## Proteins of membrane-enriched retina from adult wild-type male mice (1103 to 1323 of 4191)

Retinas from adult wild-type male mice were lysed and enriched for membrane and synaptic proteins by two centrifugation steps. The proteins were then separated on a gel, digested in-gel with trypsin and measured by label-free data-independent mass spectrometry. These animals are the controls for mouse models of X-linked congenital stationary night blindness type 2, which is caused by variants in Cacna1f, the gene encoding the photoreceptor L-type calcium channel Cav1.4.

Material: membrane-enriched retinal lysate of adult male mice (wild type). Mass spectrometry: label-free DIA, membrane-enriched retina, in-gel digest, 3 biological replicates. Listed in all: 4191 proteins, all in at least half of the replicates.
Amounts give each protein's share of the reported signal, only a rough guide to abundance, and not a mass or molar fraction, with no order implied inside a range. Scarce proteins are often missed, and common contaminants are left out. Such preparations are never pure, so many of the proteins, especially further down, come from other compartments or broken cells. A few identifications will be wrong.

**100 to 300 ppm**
Lysophosphatidylserine lipase ABHD12 (Abhd12) [Q99LR1]: annotated in: endoplasmic reticulum and mitochondrion; Acyl-CoA dehydrogenase family member 10 (Acad10) [Q8K370]; Cytoplasmic aconitate hydratase (Aco1) [P28271]: annotated in: cytoplasm and cytosol; Acyl-coenzyme A thioesterase 13 (Acot13) [Q9CQR4]: annotated in: cytoplasm and cytosol; Medium-chain acyl-CoA ligase ACSF2, mitochondrial (Acsf2) [Q8VCW8]: annotated in: mitochondrion; Proteasomal ubiquitin receptor ADRM1 (Adrm1) [Q9JKV1]: annotated in: cytoplasm and nucleus; Acylglycerol kinase, mitochondrial (Agk) [Q9ESW4]: annotated in: mitochondrion; Protein argonaute-3 (Ago3) [Q8CJF9]: annotated in: cytoplasm and p-body; Putative adenosylhomocysteinase 3 (Ahcyl2) [Q68FL4]: annotated in: cytoplasm and microsome; GTP:AMP phosphotransferase AK3, mitochondrial (Ak3) [Q9WTP7]: annotated in: mitochondrion; Delta-1-pyrroline-5-carboxylate synthase (Aldh18a1) [Q9Z110]: annotated in: mitochondrion; Delta-1-pyrroline-5-carboxylate dehydrogenase, mitochondrial (Aldh4a1) [Q8CHT0]: annotated in: mitochondrion; 4-trimethylaminobutyraldehyde dehydrogenase (Aldh9a1) [Q9JLJ2]: annotated in: cytoplasm and cytosol; Alpha-1,3/1,6-mannosyltransferase ALG2 (Alg2) [Q9DBE8]: annotated in: endoplasmic reticulum; Alkaline phosphatase, tissue-nonspecific isozyme (Alpl) [P09242]: annotated in: cell membrane and extracellular vesicle membrane; Ankyrin repeat domain-containing protein 33B (Ankrd33b) [Q3U0L2].
Acidic leucine-rich nuclear phosphoprotein 32 family member B (Anp32b) [Q9EST5]: annotated in: nucleus; Annexin A2 (Anxa2) [P07356]: annotated in: secreted and extracellular space; Acylamino-acid-releasing enzyme (Apeh) [Q8R146]: annotated in: cytoplasm; RNA helicase aquarius (Aqr) [Q8CFQ3]: annotated in: nucleus and nucleoplasm; ADP-ribosylation factor 3 (Arf3/Arf1) [P61205]: annotated in: Golgi and cytoplasm; ADP-ribosylation factor-like protein 8B (Arl8b) [Q9CQW2]: annotated in: late endosome membrane and lysosome; Armadillo repeat-containing protein 10 (Armc10) [Q9D0L7]: annotated in: endoplasmic reticulum and mitochondrion; Actin-related protein 2/3 complex subunit 2 (Arpc2) [Q9CVB6]: annotated in: cytoplasm and cytoskeleton; Atlastin-1 (Atl1) [Q8BH66]: annotated in: endoplasmic reticulum and Golgi; Phospholipid-transporting ATPase IF (Atp11b) [Q6DFW5]: annotated in: recycling endosome membrane and early endosome; Probable phospholipid-transporting ATPase IIA (Atp9a) [O70228]: annotated in: early endosome membrane and recycling endosome membrane; Branched-chain-amino-acid aminotransferase, cytosolic (Bcat1) [P24288]: annotated in: cytoplasm; Bcl-2-like protein 13 (Bcl2l13) [P59017]: annotated in: mitochondrion; Bcl-2-associated transcription factor 1 (Bclaf1) [Q8K019]: annotated in: cytoplasm and nucleus; CaM kinase-like vesicle-associated protein (Camkv) [Q3UHL1]: annotated in: cell membrane and cytoplasmic vesicle membrane; Coiled-coil and C2 domain-containing protein 1A (Cc2d1a) [Q8K1A6]: annotated in: cytoplasm and nucleus.
Cell cycle and apoptosis regulator protein 2 (Ccar2) [Q8VDP4]: annotated in: nucleus and cytoplasm; CDP-diacylglycerol--inositol 3-phosphatidyltransferase (Cdipt) [Q8VDP6]: annotated in: endoplasmic reticulum and cell membrane; Phosphatidate cytidylyltransferase 1 (Cds1) [P98191]: annotated in: endoplasmic reticulum; CUGBP Elav-like family member 4 (Celf4) [Q7TSY6]: annotated in: nucleus and cytoplasm; Mitochondrial disaggregase (Clpb) [Q60649]: annotated in: mitochondrion; Clathrin light chain B (Cltb) [Q6IRU5]: annotated in: cytoplasmic vesicle membrane and membrane; Ciliary neurotrophic factor receptor subunit alpha (Cntfr) [O88507]: annotated in: cell membrane; Collagen alpha-1(XVIII) chain (Col18a1) [P39061]: annotated in: secreted and extracellular space; Catechol O-methyltransferase domain-containing protein 1 (Comtd1) [Q8BIG7]: annotated in: membrane; COP9 signalosome complex subunit 3 (Cops3) [O88543]: annotated in: cytoplasm and nucleus; Cytochrome c oxidase subunit 7A2, mitochondrial (Cox7a2) [P48771]: annotated in: mitochondrion; Carboxypeptidase E (Cpe) [Q00493]: annotated in: cytoplasmic vesicle and secretory vesicle; Copine-3 (Cpne3) [Q8BT60]: annotated in: nucleus and cytoplasm; Cleavage and polyadenylation specificity factor subunit 1 (Cpsf1) [Q9EPU4]: annotated in: nucleus and nucleoplasm; Beta-crystallin B1 (Crybb1) [Q9WVJ5]; Casein kinase II subunit alpha (Csnk2a1) [Q60737]: annotated in: nucleus.
Cytochrome b5 type B (Cyb5b) [Q9CQX2]: annotated in: mitochondrion; NADH-cytochrome b5 reductase 1 (Cyb5r1) [Q9DB73]: annotated in: membrane; DAZ-associated protein 1 (Dazap1) [Q9JII5]: annotated in: cytoplasm and nucleus; Dynactin subunit 3 (Dctn3) [Q9Z0Y1]: annotated in: cytoplasm and cytoskeleton; ATP-dependent RNA helicase DDX42 (Ddx42) [Q810A7]: annotated in: cytoplasm and nucleus; 7-dehydrocholesterol reductase (Dhcr7) [O88455]: annotated in: endoplasmic reticulum; Disks large homolog 2 (Dlg2) [Q91XM9]: annotated in: cell membrane and postsynaptic density; Dystrophin (Dmd) [P11531]: annotated in: cell membrane and sarcolemma; DnaJ homolog subfamily A member 3, mitochondrial (Dnaja3) [Q99M87]: annotated in: mitochondrion and cytoplasm; DnaJ homolog subfamily B member 11 (Dnajb11) [Q99KV1]: annotated in: endoplasmic reticulum; Dystrobrevin alpha (Dtna) [Q9D2N4]: annotated in: cytoplasm and synapse; Cytoplasmic dynein 2 heavy chain 1 (Dync2h1) [Q45VK7]: annotated in: cytoplasm and cytoskeleton; Proteasome adapter and scaffold protein ECM29 (Ecpas) [Q6PDI5]: annotated in: endoplasmic reticulum and endosome; Elongation factor 1-beta (Eef1b) [O70251]; Ephrin-B1 (Efnb1) [P52795]: annotated in: cell membrane and membrane raft; Protein EFR3 homolog A (Efr3a) [Q8BG67]: annotated in: cell membrane and cytoplasm.
Eukaryotic translation initiation factor 2 subunit 1 (Eif2s1) [Q6ZWX6]: annotated in: cytoplasm and stress granule; Eukaryotic translation initiation factor 2 subunit 3, X-linked (Eif2s3x) [Q9Z0N1]: annotated in: cytoplasm and cytosol; Eukaryotic translation initiation factor 3 subunit D (Eif3d) [O70194]: annotated in: cytoplasm; Eukaryotic translation initiation factor 3 subunit E (Eif3e) [P60229]: annotated in: cytoplasm and nucleus; Eukaryotic translation initiation factor 3 subunit F (Eif3f) [Q9DCH4]: annotated in: cytoplasm; Eukaryotic translation initiation factor 3 subunit L (Eif3l) [Q8QZY1]: annotated in: cytoplasm; Eukaryotic translation initiation factor 4 gamma 1 (Eif4g1) [Q6NZJ6]: annotated in: cytoplasm and nucleus; Eukaryotic translation initiation factor 4 gamma 3 (Eif4g3) [Q80XI3]; Protein phosphatase 1 regulatory subunit 29 (Elfn2) [Q68FM6]: annotated in: membrane; Elongator complex protein 1 (Elp1) [Q7TT37]: annotated in: cytoplasm and nucleus; Emerin (Emd) [O08579]: annotated in: nucleus; Endonuclease G, mitochondrial (Endog) [O08600]: annotated in: mitochondrion; Ephrin type-B receptor 2 (Ephb2) [P54763]: annotated in: cell membrane and cell projection; Epoxide hydrolase 1 (Ephx1) [Q9D379]: annotated in: microsome membrane and endoplasmic reticulum; Endoplasmic reticulum resident protein 44 (Erp44) [Q9D1Q6]: annotated in: endoplasmic reticulum; F-box/LRR-repeat protein 20 (Fbxl20) [Q9CZV8]: annotated in: cytoplasm.
Four and a half LIM domains protein 1 (Fhl1) [P97447]: annotated in: cytoplasm and nucleus; Peptidyl-prolyl cis-trans isomerase FKBP2 (Fkbp2) [P45878]: annotated in: endoplasmic reticulum; Flotillin-1 (Flot1) [O08917]: annotated in: cell membrane and endosome; Formin-like protein 2 (Fmnl2) [A2APV2]; Glutamate carboxypeptidase 2 (Folh1) [O35409]: annotated in: cell membrane; Lysosomal alpha-glucosidase (Gaa) [P70699]: annotated in: lysosome; Glutamate decarboxylase 1 (Gad1) [P48318]; Rab GDP dissociation inhibitor beta (Gdi2) [Q61598]: annotated in: cytoplasm and membrane; Elongation factor G, mitochondrial (Gfm1) [Q8K0D5]: annotated in: mitochondrion; Ribosome-releasing factor 2, mitochondrial (Gfm2) [Q8R2Q4]: annotated in: mitochondrion; Glycerol kinase (Gk) [Q64516]: annotated in: mitochondrion and nucleus; Glyoxalase domain-containing protein 4 (Glod4) [Q9CPV4]: annotated in: mitochondrion; Guanine nucleotide-binding protein G(I)/G(S)/G(O) subunit gamma-3 (Gng3) [P63216]: annotated in: cell membrane; Glycerol-3-phosphate dehydrogenase, mitochondrial (Gpd2) [Q64521]: annotated in: mitochondrion; G protein-regulated inducer of neurite outgrowth 3 (Gprin3) [Q8BWS5]; Glyoxylate reductase/hydroxypyruvate reductase (Grhpr) [Q91Z53].
Glutathione reductase, mitochondrial (Gsr) [P47791]: annotated in: mitochondrion and cytoplasm; Glutathione S-transferase A4 (Gsta4) [P24472]: annotated in: cytoplasm; General transcription factor II-I (Gtf2i) [Q9ESZ8]: annotated in: cytoplasm and nucleus; GTP-binding protein 1 (Gtpbp1) [O08582]: annotated in: cytoplasm; 3-hydroxyisobutyryl-CoA hydrolase, mitochondrial (Hibch) [Q8QZS1]: annotated in: mitochondrion; Heterogeneous nuclear ribonucleoprotein L-like (Hnrnpll) [Q921F4]; Heterogeneous nuclear ribonucleoprotein U-like protein 1 (Hnrnpul1) [Q8VDM6]: annotated in: nucleus; Hypoxanthine-guanine phosphoribosyltransferase (Hprt1) [P00493]: annotated in: cytoplasm; Serine protease HTRA2, mitochondrial (Htra2) [Q9JIY5]: annotated in: mitochondrion; Isocitrate dehydrogenase [NADP] cytoplasmic (Idh1) [O88844]: annotated in: cytoplasm and cytosol; IgLON family member 5 (Iglon5) [Q8HW98]: annotated in: secreted; IQ motif and SEC7 domain-containing protein 1 (Iqsec1) [Q8R0S2]: annotated in: cytoplasm and nucleus; Intersectin-1 (Itsn1) [Q9Z0R4]: annotated in: endomembrane system and synapse; Isovaleryl-CoA dehydrogenase, mitochondrial (Ivd) [Q9JHI5]: annotated in: mitochondrion; A-type voltage-gated potassium channel KCND3 (Kcnd3) [Q9Z0V1]: annotated in: cell membrane and sarcolemma; Uncharacterized protein KIAA0513 (Kiaa0513) [Q8R0A7].
Kinectin (Ktn1) [Q61595]: annotated in: endoplasmic reticulum; LanC-like protein 2 (Lancl2) [Q9JJK2]: annotated in: nucleus and cytoplasm; Cytosol aminopeptidase (Lap3) [Q9CPY7]: annotated in: cytoplasm; Lysophosphatidylcholine acyltransferase 1 (Lpcat1) [Q3TFD2]: annotated in: endoplasmic reticulum and Golgi; Microtubule-associated protein 1S (Map1s) [Q8C052]: annotated in: nucleus and cytoplasm; Ensconsin (Map7) [O88735]: annotated in: cytoplasm and perinuclear region; Microtubule-associated protein tau (Mapt) [P10637]: annotated in: cytoplasm and cytosol; E3 ubiquitin-protein ligase MARCHF5 (Marchf5) [Q3KNM2]: annotated in: mitochondrion and endoplasmic reticulum; Nuclear protein MDM1 (Mdm1) [Q9D067]: annotated in: nucleus and cytoplasm; Enoyl-[acyl-carrier-protein] reductase, mitochondrial (Mecr) [Q9DCS3]: annotated in: mitochondrion; Transport and Golgi organization protein 1 homolog (Mia3) [Q8BI84]: annotated in: endoplasmic reticulum; 3-mercaptopyruvate sulfurtransferase (Mpst) [Q99J99]: annotated in: cytoplasm and mitochondrion; Large ribosomal subunit protein bL21m (Mrpl21) [Q9D1N9]: annotated in: mitochondrion; DNA mismatch repair protein Msh6 (Msh6) [P54276]: annotated in: nucleus and chromosome; NADH-ubiquinone oxidoreductase chain 1 (Mtnd1) [P03888]: annotated in: mitochondrion; Serine/threonine-protein kinase mTOR (Mtor) [Q9JLN9]: annotated in: lysosome and endoplasmic reticulum.
Metaxin-2 (Mtx2) [O88441]: annotated in: mitochondrion; Myosin-14 (Myh14) [Q6URW6]; Myosin-9 (Myh9) [Q8VDD5]: annotated in: cytoplasm and cytoskeleton; NAD kinase 2, mitochondrial (Nadk2) [Q8C5H8]: annotated in: mitochondrion; Nuclear cap-binding protein subunit 1 (Ncbp1) [Q3UYV9]: annotated in: nucleus and cytoplasm; NADH dehydrogenase [ubiquinone] 1 beta subcomplex subunit 3 (Ndufb3) [Q9CQZ6]: annotated in: mitochondrion; NADH dehydrogenase [ubiquinone] iron-sulfur protein 4, mitochondrial (Ndufs4) [Q9CXZ1]: annotated in: mitochondrion; Neuronal cell adhesion molecule (Nrcam) [Q810U4]: annotated in: cell membrane and cell projection; NSFL1 cofactor p47 (Nsfl1c) [Q9CZ44]: annotated in: nucleus and Golgi; Nucleobindin-1 (Nucb1) [Q02819]: annotated in: Golgi and cytoplasm; Ubiquitin thioesterase OTUB1 (Otub1) [Q7TQI3]: annotated in: cytoplasm; Prenylcysteine oxidase 1 (Pcyox1) [Q9CQF9]: annotated in: lysosome; Programmed cell death protein 4 (Pdcd4) [Q61823]: annotated in: nucleus and cytoplasm; Programmed cell death protein 6 (Pdcd6) [P12815]: annotated in: endoplasmic reticulum and cytoplasmic vesicle; Programmed cell death 6-interacting protein (Pdcd6ip) [Q9WU78]: annotated in: cytoplasm and cytosol; Phosducin-like protein (Pdcl) [Q9DBX2]: annotated in: cell projection and cilium.
PEX5-related protein (Pex5l) [Q8C437]: annotated in: cytoplasm and membrane; 6-phosphofructo-2-kinase/fructose-2,6-bisphosphatase 2 (Pfkfb2) [P70265]; 6-phosphogluconolactonase (Pgls) [Q9CQ60]: annotated in: cytoplasm; Plectin (Plec) [Q9QXS1]: annotated in: cytoplasm and cytoskeleton; Pleiotropic regulator 1 (Plrg1) [Q922V4]: annotated in: nucleus; Serum paraoxonase/arylesterase 2 (Pon2) [Q62086]: annotated in: membrane; Serine/threonine-protein phosphatase PP1-beta catalytic subunit (Ppp1cb) [P62141]: annotated in: cytoplasm and nucleus; Protein phosphatase 1 regulatory subunit 7 (Ppp1r7) [Q3UM45]: annotated in: nucleus; Photoreceptor disk component PRCD (Prcd) [Q00LT2]: annotated in: cell projection and cilium; Protein arginine N-methyltransferase 5 (Prmt5) [Q8CIG8]: annotated in: cytoplasm and nucleus; Proline dehydrogenase 1, mitochondrial (Prodh) [Q9WU79]: annotated in: mitochondrion; Protein PRRC2A (Prrc2a) [Q7TSC1]: annotated in: cytoplasm and nucleus; Phosphoserine aminotransferase (Psat1) [Q99K85]; Proteasome subunit beta type-7 (Psmb7) [P70195]: annotated in: cytoplasm and nucleus; 26S proteasome regulatory subunit 6B (Psmc4) [P54775]: annotated in: cytoplasm and nucleus; 26S proteasome non-ATPase regulatory subunit 4 (Psmd4) [O35226].
26S proteasome non-ATPase regulatory subunit 6 (Psmd6) [Q99JI4]; 26S proteasome non-ATPase regulatory subunit 7 (Psmd7) [P26516]; Small ribosomal subunit protein mS39 (Ptcd3) [Q14C51]: annotated in: mitochondrion; Pumilio homolog 1 (Pum1) [Q80U78]: annotated in: cytoplasm and p-body; Pyrroline-5-carboxylate reductase 2 (Pycr2) [Q922Q4]: annotated in: cytoplasm and mitochondrion; Ras-related protein Rab-1B (Rab1b) [Q9D1G1]: annotated in: cytoplasm and membrane; Ras-related protein Rab-39B (Rab39b) [Q8BHC1]: annotated in: cell membrane and cytoplasmic vesicle membrane; Reticulocalbin-1 (Rcn1) [Q05186]: annotated in: endoplasmic reticulum; Retinol dehydrogenase 14 (Rdh14) [Q9ERI6]; Reticulophagy regulator 2 (Retreg2) [Q6NS82]: annotated in: endoplasmic reticulum; Ribonuclease inhibitor (Rnh1) [Q91VI7]: annotated in: cytoplasm and nucleus; Oxygen-regulated protein 1 (Rp1) [P56716]: annotated in: cytoplasm and cytoskeleton; Small ribosomal subunit protein uS12 (Rps23) [P62267]: annotated in: cytoplasm and cytosol; Ribosomal protein S6 kinase alpha-3 (Rps6ka3) [P18654]: annotated in: nucleus and cytoplasm; Ras-related protein R-Ras (Rras) [P10833]: annotated in: cell membrane; SEC14-like protein 1 (Sec14l1) [A8Y5H7]: annotated in: cytoplasm and Golgi.
Protein transport protein Sec31A (Sec31a) [Q3UPL0]: annotated in: cytoplasm and cytoplasmic vesicle; Splicing factor 3A subunit 3 (Sf3a3) [Q9D554]: annotated in: nucleus; Solute carrier family 12 member 6 (Slc12a6) [Q924N4]: annotated in: cell membrane and basolateral cell membrane; Mitochondrial dicarboxylate carrier (Slc25a10) [Q9QZD8]: annotated in: mitochondrion; Mitochondrial carnitine/acylcarnitine carrier protein (Slc25a20) [Q9Z2Z6]: annotated in: mitochondrion; Mitochondrial adenyl nucleotide antiporter SLC25A23 (Slc25a23) [Q6GQS1]: annotated in: mitochondrion; Anion exchange protein 3 (Slc4a3) [P16283]: annotated in: cell membrane; Sodium-dependent neutral amino acid transporter SLC6A17 (Slc6a17) [Q8BJI1]: annotated in: cytoplasmic vesicle and secretory vesicle; Large neutral amino acids transporter small subunit 1 (Slc7a5) [Q9Z127]: annotated in: apical cell membrane and cell membrane; Sodium/hydrogen exchanger 1 (Slc9a1) [Q61165]: annotated in: cell membrane and basolateral cell membrane; WD40 repeat-containing protein SMU1 (Smu1) [Q3UKJ7]: annotated in: cytoplasm and nucleus; Beta-synuclein (Sncb) [Q91ZZ3]: annotated in: cytoplasm; Sorting nexin-3 (Snx3) [O70492]: annotated in: early endosome and cytoplasmic vesicle; Protein SON (Son) [Q9QX47]: annotated in: nucleus; VPS10 domain-containing receptor SorCS2 (Sorcs2) [Q9EPR5]: annotated in: cell membrane and cell projection; C-Jun-amino-terminal kinase-interacting protein 4 (Spag9) [Q58A65]: annotated in: cytoplasm and perinuclear region.
Signal recognition particle subunit SRP54 (Srp54) [P14576]: annotated in: nucleus and cytoplasm; Stomatin-like protein 2, mitochondrial (Stoml2) [Q99JB2]: annotated in: cell membrane and mitochondrion; Syntaxin-7 (Stx7) [O70439]: annotated in: early endosome membrane; Threonine--tRNA ligase 1, cytoplasmic (Tars1) [Q9D0R2]: annotated in: cytoplasm; TBC domain-containing protein kinase-like protein (Tbck) [Q8BM85]: annotated in: cytoplasm and cytoskeleton; Very-long-chain enoyl-CoA reductase (Tecr) [Q9CY27]: annotated in: endoplasmic reticulum; Transferrin receptor protein 1 (Tfrc) [Q62351]: annotated in: cell membrane and melanosome; Talin-2 (Tln2) [Q71LX4]: annotated in: cytoplasm and cell junction; DNA topoisomerase 2-beta (Top2b) [Q64511]: annotated in: nucleus and nucleolus; Tumor susceptibility gene 101 protein (Tsg101) [Q61187]: annotated in: cytoplasm and early endosome membrane; Tetratricopeptide repeat protein 7B (Ttc7b) [E9Q6P5]: annotated in: cytoplasm and cytosol; Twinfilin-1 (Twf1) [Q91YR1]: annotated in: cytoplasm and cytoskeleton; NEDD8-conjugating enzyme Ubc12 (Ube2m) [P61082]; Ubiquitin-conjugating enzyme E2 variant 2 (Ube2v2) [Q9D2M8]; Ubiquilin-2 (Ubqln2) [Q9QZM0]: annotated in: cytoplasm and nucleus; E3 UFM1-protein ligase 1 (Ufl1) [Q8CCJ3]: annotated in: endoplasmic reticulum and cytoplasm.
Ubiquitin carboxyl-terminal hydrolase 10 (Usp10) [P52479]: annotated in: cytoplasm and nucleus; Ubiquitin carboxyl-terminal hydrolase 39 (Usp39) [Q3TIX9]: annotated in: nucleus; Protein VAC14 homolog (Vac14) [Q80WQ2]: annotated in: endosome membrane and microsome membrane; Methylosome protein WDR77 (Wdr77) [Q99J09]: annotated in: nucleus and cytoplasm; Exportin-1 (Xpo1) [Q6P5F9]: annotated in: cytoplasm and nucleus; Tyrosine--tRNA ligase, cytoplasmic (Yars1) [Q91WQ3]: annotated in: cytoplasm and nucleus; Y-box-binding protein 3 (Ybx3) [Q9JKB3]: annotated in: cytoplasm and nucleus; 14-3-3 protein theta (Ywhaq) [P68254]: annotated in: cytoplasm; Zinc finger protein-like 1 (Zfpl1) [Q9DB43]: annotated in: Golgi; DBIRD complex subunit ZNF326 (Znf326) [O88291]: annotated in: nucleus.

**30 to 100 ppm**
Cullin-3 (Cul3) [Q9JLV5]: annotated in: nucleus and Golgi; UPF0606 protein KIAA1549 (Kiaa1549) [Q68FD9]: annotated in: membrane and cell projection; RNA-binding protein 12 (Rbm12) [Q8R4X3]: annotated in: nucleus.